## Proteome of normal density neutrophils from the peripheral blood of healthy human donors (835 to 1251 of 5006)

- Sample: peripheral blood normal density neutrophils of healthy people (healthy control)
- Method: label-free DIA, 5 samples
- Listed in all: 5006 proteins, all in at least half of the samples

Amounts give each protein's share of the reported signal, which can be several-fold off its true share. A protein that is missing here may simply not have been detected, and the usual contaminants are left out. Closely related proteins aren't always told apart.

| Rank | Gene name | Amount (ppm) |
| --- | --- | --- |
| 835 | ASAP1 | 110 |
| 836 | RTCB | 110 |
| 837 | SNX1 | 110 |
| 838 | CKAP5 | 110 |
| 839 | SUMO3 | 110 |
| 840 | TMEM43 | 110 |
| 841 | TRIM25 | 110 |
| 842 | ARF4 | 110 |
| 843 | ADD3 | 110 |
| 844 | SRP9 | 110 |
| 845 | POR | 110 |
| 846 | SYPL1 | 110 |
| 847 | MARS1 | 110 |
| 848 | PSMA3 | 110 |
| 849 | PLEKHO2 | 110 |
| 850 | HSPE1 | 110 |
| 851 | PARVG | 110 |
| 852 | TXNL1 | 100 |
| 853 | BCAP31 | 100 |
| 854 | ETHE1 | 100 |
| 855 | PECAM1 | 100 |
| 856 | DPYD | 100 |
| 857 | TAP1 | 100 |
| 858 | USP14 | 100 |
| 859 | CSGALNACT2 | 100 |
| 860 | AP2B1 | 100 |
| 861 | PSMC5 | 100 |
| 862 | ATP6V1C1 | 100 |
| 863 | XPNPEP1 | 100 |
| 864 | EIF2S3 | 100 |
| 865 | SIPA1 | 100 |
| 866 | HARS1 | 100 |
| 867 | EIF5 | 100 |
| 868 | EIF3C | 100 |
| 869 | TMED10 | 100 |
| 870 | RPL6 | 100 |
| 871 | U2AF2 | 100 |
| 872 | NADSYN1 | 100 |
| 873 | FUS | 100 |
| 874 | PPP1R7 | 100 |
| 875 | RUFY1 | 100 |
| 876 | HCFC1 | 100 |
| 877 | MANBA | 100 |
| 878 | PEPD | 100 |
| 879 | AP2A2 | 100 |
| 880 | ATP5PD | 100 |
| 881 | RAP1A | 100 |
| 882 | CAST | 100 |
| 883 | USP7 | 100 |
| 884 | EPHX1 | 100 |
| 885 | PSMB3 | 100 |
| 886 | GNB1 | 100 |
| 887 | SEC23A | 100 |
| 888 | RAB32 | 99 |
| 889 | VNN1 | 99 |
| 890 | PICALM | 99 |
| 891 | TPD52L2 | 99 |
| 892 | FKBP1A | 99 |
| 893 | DPP7 | 99 |
| 894 | PKN1 | 99 |
| 895 | ADISSP | 98 |
| 896 | EIF2AK2 | 98 |
| 897 | LRRFIP1 | 98 |
| 898 | IPO5 | 98 |
| 899 | ARHGEF2 | 98 |
| 900 | NSFL1C | 98 |
| 901 | ILK | 97 |
| 902 | RPS2 | 97 |
| 903 | RASGRP2 | 97 |
| 904 | PTPN1 | 97 |
| 905 | RPL18 | 96 |
| 906 | ADAM8 | 96 |
| 907 | GLO1 | 96 |
| 908 | PSMD9 | 96 |
| 909 | LAMP2 | 96 |
| 910 | HK2 | 96 |
| 911 | GNPDA1 | 96 |
| 912 | RPL3 | 96 |
| 913 | APOA1 | 96 |
| 914 | VPS29 | 96 |
| 915 | GSS | 95 |
| 916 | XPO7 | 95 |
| 917 | SVIL | 95 |
| 918 | COX4I1 | 95 |
| 919 | LYPLA1 | 95 |
| 920 | NCSTN | 95 |
| 921 | STAG2 | 94 |
| 922 | MYDGF | 94 |
| 923 | RANBP1 | 94 |
| 924 | CKAP4 | 94 |
| 925 | KHSRP | 94 |
| 926 | CARS1 | 94 |
| 927 | CRLF3 | 94 |
| 928 | NUP210 | 93 |
| 929 | GARS1 | 93 |
| 930 | SAMHD1 | 93 |
| 931 | NEK9 | 93 |
| 932 | RPS6KA3 | 92 |
| 933 | PIK3CG | 92 |
| 934 | OGDH | 92 |
| 935 | FTL | 92 |
| 936 | RPL23A | 92 |
| 937 | ESYT2 | 92 |
| 938 | UBE2K | 92 |
| 939 | EIF6 | 92 |
| 940 | ATP6V0A1 | 92 |
| 941 | STT3B | 92 |
| 942 | NRAS | 91 |
| 943 | NDUFS1 | 91 |
| 944 | SEPTIN11 | 91 |
| 945 | CUL3 | 91 |
| 946 | GNAS | 91 |
| 947 | CAPNS1 | 90 |
| 948 | RSU1 | 90 |
| 949 | ADGRE5 | 90 |
| 950 | VAPA | 90 |
| 951 | VDAC3 | 89 |
| 952 | OXSR1 | 89 |
| 953 | TPT1 | 89 |
| 954 | VPS16 | 89 |
| 955 | ADD1 | 89 |
| 956 | DDX46 | 89 |
| 957 | PIK3CD | 89 |
| 958 | PXN | 89 |
| 959 | TES | 88 |
| 960 | UQCRC2 | 88 |
| 961 | EPX | 88 |
| 962 | HNRNPH2 | 88 |
| 963 | BAX | 88 |
| 964 | UBE2I | 88 |
| 965 | TMED9 | 88 |
| 966 | ALDH4A1 | 87 |
| 967 | CLEC12A | 87 |
| 968 | EIF3I | 87 |
| 969 | PI4KA | 87 |
| 970 | SMARCA5 | 87 |
| 971 | ASL | 87 |
| 972 | SNRPD3 | 87 |
| 973 | PSMA5 | 86 |
| 974 | ATP11A | 86 |
| 975 | ACADM | 86 |
| 976 | GNA13 | 86 |
| 977 | IDE | 86 |
| 978 | TNPO1 | 86 |
| 979 | PARP4 | 86 |
| 980 | WASHC5 | 86 |
| 981 | FKBP15 | 86 |
| 982 | SLC25A11 | 86 |
| 983 | FKBP2 | 85 |
| 984 | CD44 | 85 |
| 985 | LTB4R | 85 |
| 986 | SURF4 | 85 |
| 987 | MYO5A | 85 |
| 988 | PTPRE | 85 |
| 989 | PSMB4 | 84 |
| 990 | LAP3 | 84 |
| 991 | UBE3C | 84 |
| 992 | MOSPD2 | 84 |
| 993 | GRK6 | 84 |
| 994 | COMT | 84 |
| 995 | ZZEF1 | 83 |
| 996 | MGST1 | 83 |
| 997 | SPCS2 | 83 |
| 998 | SUCLG2 | 83 |
| 999 | DOP1B | 83 |
| 1000 | BLMH | 83 |
| 1001 | WDFY4 | 83 |
| 1002 | LMAN1 | 83 |
| 1003 | UBE2M | 83 |
| 1004 | TBC1D10C | 82 |
| 1005 | ALAD | 82 |
| 1006 | PDLIM7 | 82 |
| 1007 | CTBS | 82 |
| 1008 | PPA1 | 82 |
| 1009 | RPS7 | 81 |
| 1010 | ACSL3 | 81 |
| 1011 | HERC4 | 81 |
| 1012 | MT-CO2 | 81 |
| 1013 | PDCD6 | 81 |
| 1014 | SKP1 | 81 |
| 1015 | DNAJB11 | 81 |
| 1016 | SYNGR2 | 81 |
| 1017 | RAD23B | 81 |
| 1018 | C11orf54 | 80 |
| 1019 | SEPTIN6 | 80 |
| 1020 | SEC11A | 80 |
| 1021 | ATP5F1C | 80 |
| 1022 | VPS35L | 80 |
| 1023 | MAPK3 | 80 |
| 1024 | TMX4 | 80 |
| 1025 | FBL | 79 |
| 1026 | TYMP | 79 |
| 1027 | PSMD7 | 79 |
| 1028 | HSD17B10 | 79 |
| 1029 | GLYR1 | 79 |
| 1030 | CLTA | 79 |
| 1031 | OSBPL8 | 79 |
| 1032 | KBTBD11 | 79 |
| 1033 | ATP6V0D1 | 79 |
| 1034 | ABCA13 | 79 |
| 1035 | ANO10 | 79 |
| 1036 | SYNE3 | 78 |
| 1037 | RPA1 | 78 |
| 1038 | CNPY3 | 78 |
| 1039 | TMX1 | 78 |
| 1040 | CCDC93 | 78 |
| 1041 | CASP8 | 78 |
| 1042 | FDPS | 78 |
| 1043 | GSTM1 | 78 |
| 1044 | ADAR | 78 |
| 1045 | STING1 | 77 |
| 1046 | SERPINA3 | 77 |
| 1047 | SERPINB9 | 77 |
| 1048 | SCCPDH | 77 |
| 1049 | GGCT | 77 |
| 1050 | CBR1 | 77 |
| 1051 | GRHPR | 77 |
| 1052 | HM13 | 77 |
| 1053 | RAB8A | 77 |
| 1054 | RPL22 | 77 |
| 1055 | CAMKK2 | 77 |
| 1056 | CLIP1 | 76 |
| 1057 | UPF1 | 76 |
| 1058 | IARS2 | 76 |
| 1059 | CD47 | 76 |
| 1060 | VDAC1 | 76 |
| 1061 | DKC1 | 76 |
| 1062 | RPSA | 76 |
| 1063 | YKT6 | 76 |
| 1064 | SUPT16H | 76 |
| 1065 | PHKA2 | 76 |
| 1066 | HINT1 | 76 |
| 1067 | PSMC4 | 76 |
| 1068 | AGPS | 75 |
| 1069 | PIK3R1 | 75 |
| 1070 | CCDC22 | 75 |
| 1071 | RPL5 | 75 |
| 1072 | AIFM1 | 75 |
| 1073 | POTEI | 75 |
| 1074 | HTT | 75 |
| 1075 | HOOK3 | 75 |
| 1076 | ATL3 | 75 |
| 1077 | ATP5MF | 75 |
| 1078 | EWSR1 | 75 |
| 1079 | GALNS | 75 |
| 1080 | SRI | 75 |
| 1081 | TGOLN2 | 75 |
| 1082 | REEP5 | 74 |
| 1083 | AARS1 | 74 |
| 1084 | ACSL4 | 74 |
| 1085 | UFD1 | 74 |
| 1086 | PSMD11 | 74 |
| 1087 | RAD50 | 74 |
| 1088 | IMMT | 74 |
| 1089 | PRKACB | 74 |
| 1090 | PTPN11 | 74 |
| 1091 | MSRA | 74 |
| 1092 | SARNP | 74 |
| 1093 | PAK1 | 74 |
| 1094 | ARFGEF1 | 74 |
| 1095 | GPD1L | 74 |
| 1096 | ATP6V1G1 | 73 |
| 1097 | SMAP2 | 73 |
| 1098 | NIPSNAP3A | 73 |
| 1099 | DNAJC9 | 73 |
| 1100 | NPLOC4 | 73 |
| 1101 | EML4 | 73 |
| 1102 | USP15 | 73 |
| 1103 | PPP2R2A | 73 |
| 1104 | ADSL | 73 |
| 1105 | RPL12 | 73 |
| 1106 | SNRPA1 | 73 |
| 1107 | SEPTIN5 | 73 |
| 1108 | ETFA | 73 |
| 1109 | RBBP7 | 72 |
| 1110 | VPS11 | 72 |
| 1111 | STXBP5 | 72 |
| 1112 | SAMM50 | 72 |
| 1113 | GNAQ | 72 |
| 1114 | RAB5C | 72 |
| 1115 | STIM1 | 72 |
| 1116 | MAPRE1 | 72 |
| 1117 | MAGOH/MAGOHB | 72 |
| 1118 | GFUS | 72 |
| 1119 | VRK1 | 71 |
| 1120 | GPX1 | 71 |
| 1121 | CD53 | 71 |
| 1122 | SF3A1 | 71 |
| 1123 | MAP1S | 71 |
| 1124 | UFL1 | 71 |
| 1125 | MAPKAPK2 | 71 |
| 1126 | PITPNB | 71 |
| 1127 | THRAP3 | 71 |
| 1128 | MTA2 | 71 |
| 1129 | MYCBP2 | 71 |
| 1130 | CLINT1 | 70 |
| 1131 | MTAP | 70 |
| 1132 | CLTB | 70 |
| 1133 | TAPBP | 70 |
| 1134 | TSNAX | 70 |
| 1135 | CRKL | 70 |
| 1136 | NQO2 | 70 |
| 1137 | RPL13A | 70 |
| 1138 | SAR1B | 70 |
| 1139 | RO60 | 70 |
| 1140 | RRAGC | 70 |
| 1141 | RPS14 | 69 |
| 1142 | DIAPH2 | 69 |
| 1143 | ITPRIP | 69 |
| 1144 | FKBP3 | 69 |
| 1145 | SMARCC2 | 69 |
| 1146 | GIT2 | 69 |
| 1147 | MEMO1 | 69 |
| 1148 | CTSA | 68 |
| 1149 | RRAGA | 68 |
| 1150 | DNAJC3 | 68 |
| 1151 | HBG1 | 68 |
| 1152 | MAP2K2 | 68 |
| 1153 | CTSH | 68 |
| 1154 | RGS14 | 68 |
| 1155 | RBM25 | 68 |
| 1156 | RAD21 | 68 |
| 1157 | ATG3 | 68 |
| 1158 | DNAJA2 | 68 |
| 1159 | FH | 68 |
| 1160 | SH3GL1 | 68 |
| 1161 | PLAUR | 68 |
| 1162 | MOB1B/MOB1A | 68 |
| 1163 | VAMP8 | 67 |
| 1164 | BICD2 | 67 |
| 1165 | EHD4 | 67 |
| 1166 | CHD4 | 67 |
| 1167 | ACAT1 | 67 |
| 1168 | SRP14 | 67 |
| 1169 | SWAP70 | 67 |
| 1170 | RPL26 | 67 |
| 1171 | TNFAIP8 | 67 |
| 1172 | SRSF7 | 67 |
| 1173 | MBOAT7 | 67 |
| 1174 | VDAC2 | 67 |
| 1175 | EIF3D | 67 |
| 1176 | ECPAS | 67 |
| 1177 | CACYBP | 66 |
| 1178 | RIPOR2 | 66 |
| 1179 | FYB1 | 66 |
| 1180 | UCHL5 | 66 |
| 1181 | SNRPGP15/SNRPG | 66 |
| 1182 | BSG | 66 |
| 1183 | CHP1 | 66 |
| 1184 | GCLM | 66 |
| 1185 | ETF1 | 65 |
| 1186 | CCAR2 | 65 |
| 1187 | PGP | 65 |
| 1188 | ATM | 65 |
| 1189 | PRPF40A | 65 |
| 1190 | PRKAR2A | 65 |
| 1191 | UBE2D3 | 65 |
| 1192 | SDHA | 65 |
| 1193 | PLAA | 65 |
| 1194 | UTRN | 65 |
| 1195 | DYNC1LI1 | 65 |
| 1196 | HNRNPAB | 65 |
| 1197 | STBD1 | 65 |
| 1198 | EIF3L | 65 |
| 1199 | TAOK3 | 65 |
| 1200 | GSPT1 | 64 |
| 1201 | PFDN2 | 64 |
| 1202 | KARS1 | 64 |
| 1203 | TNPO3 | 64 |
| 1204 | ALYREF | 64 |
| 1205 | AIF1 | 64 |
| 1206 | HTATIP2 | 64 |
| 1207 | PHB1 | 64 |
| 1208 | TMEM63A | 64 |
| 1209 | NOP58 | 64 |
| 1210 | DIP2B | 64 |
| 1211 | ADPGK | 64 |
| 1212 | PSTPIP2 | 64 |
| 1213 | RTN4 | 63 |
| 1214 | NUP205 | 63 |
| 1215 | TOLLIP | 63 |
| 1216 | WASHC4 | 63 |
| 1217 | CAMK2G | 63 |
| 1218 | SF3B2 | 63 |
| 1219 | PPP6R1 | 63 |
| 1220 | ACAA2 | 63 |
| 1221 | FKBP5 | 63 |
| 1222 | RAB24 | 63 |
| 1223 | DSP | 63 |
| 1224 | VPS18 | 63 |
| 1225 | RBM14 | 63 |
| 1226 | XPOT | 62 |
| 1227 | OTULINL | 62 |
| 1228 | ALDH16A1 | 62 |
| 1229 | ATP2B4 | 62 |
| 1230 | PSAP | 62 |
| 1231 | FASN | 62 |
| 1232 | B2M | 62 |
| 1233 | BARGIN | 62 |
| 1234 | HAGH | 62 |
| 1235 | SLC16A3 | 62 |
| 1236 | RPS19 | 62 |
| 1237 | DNM1L | 62 |
| 1238 | WDR44 | 62 |
| 1239 | NUMB | 62 |
| 1240 | STRN | 62 |
| 1241 | ACP1 | 62 |
| 1242 | TCERG1 | 62 |
| 1243 | SDCBP | 62 |
| 1244 | VPS26B | 62 |
| 1245 | GLUD1 | 61 |
| 1246 | PPCS | 61 |
| 1247 | EIF4H | 61 |
| 1248 | SNRNP70 | 61 |
| 1249 | HEBP1 | 61 |
| 1250 | OSCAR | 61 |
| 1251 | PSMB9 | 61 |